Sus scrofa general vesicular transport factor p115 (XP_005666819.2)

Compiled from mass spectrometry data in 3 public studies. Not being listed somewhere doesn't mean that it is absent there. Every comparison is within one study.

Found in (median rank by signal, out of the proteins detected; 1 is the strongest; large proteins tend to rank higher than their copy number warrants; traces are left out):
- skeletal muscle (thigh) — rank 480 of 1700 (1 study)
- skeletal muscle (upper arm) — rank 460 of 1600 (1 study)
- heart — rank 530 of 1700 (1 study)
- skeletal muscle — rank 540 of 1800 (2 studies, 490 to 600)
- triceps brachii muscle — rank 480 of 950 (1 study)
- biceps femoris muscle — rank 520 of 910 (1 study)
- muscle satellite cells — rank 900 of 2700 (1 study)